== Mal-A7, Alpha-glucosidase in Drosophila melanogaster ==

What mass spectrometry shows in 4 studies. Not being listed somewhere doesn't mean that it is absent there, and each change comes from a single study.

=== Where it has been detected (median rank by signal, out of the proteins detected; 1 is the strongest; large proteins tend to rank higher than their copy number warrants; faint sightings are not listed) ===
- whole body  no. 1400 of 3100 (3 studies, 1000 to 1900)

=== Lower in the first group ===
- P. entomophila infection (6 h) vs uninfected — dissected guts of adult male Drosophila melanogaster — 2.5-fold (n=5)
- P. entomophila infection (16 h) vs uninfected — dissected guts of adult male Drosophila melanogaster — 3.9-fold (n=5)
- P. entomophila infection (16 h) vs uninfected — dissected guts of adult female Drosophila melanogaster — 7.9-fold (n=5)